INA IF rod domain-containing protein in Cavia porcellus

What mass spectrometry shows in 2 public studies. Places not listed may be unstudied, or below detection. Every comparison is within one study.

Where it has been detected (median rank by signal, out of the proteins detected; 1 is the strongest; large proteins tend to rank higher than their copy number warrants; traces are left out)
* retina — rank 240 of 6600 (1 study)
* cochlea — rank 110 of 1300 (1 study)
* sclera — rank 400 of 6100 (1 study)
* choroid — rank 1700 of 6700 (1 study)